Bos taurus MVB12A (Multivesicular body subunit 12A)

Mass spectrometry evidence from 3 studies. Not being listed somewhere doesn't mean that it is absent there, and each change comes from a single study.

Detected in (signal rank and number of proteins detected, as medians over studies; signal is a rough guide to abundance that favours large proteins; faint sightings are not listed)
- soft palate epithelial cells (Bos taurus with Foot-and-mouth disease virus) | rank 1600 of 2400 (1 study)
- myoblasts | rank 3100 of 4800 (1 study)

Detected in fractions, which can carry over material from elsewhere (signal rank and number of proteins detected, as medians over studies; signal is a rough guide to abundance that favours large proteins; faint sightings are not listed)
- milk, extracellular vesicles | rank 48 of 500 (1 study)